== Plasmodium falciparum Uncharacterized protein (PF3D7_0214300) ==

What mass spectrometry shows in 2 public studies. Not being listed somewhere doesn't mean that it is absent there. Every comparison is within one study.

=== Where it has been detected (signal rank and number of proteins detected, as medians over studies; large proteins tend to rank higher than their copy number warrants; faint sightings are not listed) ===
* gametocytes	#1600 of 4300 (1 study)
* asexual blood stage (Plasmodium falciparum with Homo sapiens)	#4100 of 5900 (1 study)

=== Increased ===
* Plasmodium falciparum parasites in cultured human red blood cells, whole cell lysate | GID2 knockout vs wild type | 1.5-fold (n=5)
* Plasmodium falciparum gametocytes in cultured human red blood cells | GD1 knockout vs wild type, day 3 | 1.8-fold (n=5)
* Plasmodium falciparum gametocytes in cultured human red blood cells | GD1 knockout vs wild type, day 5 | 1.6-fold (n=5)
* Plasmodium falciparum IGP2 gametocytes in cultured human red blood cells | DPL deletion vs wild type, day 12 | 1.5-fold (n=4)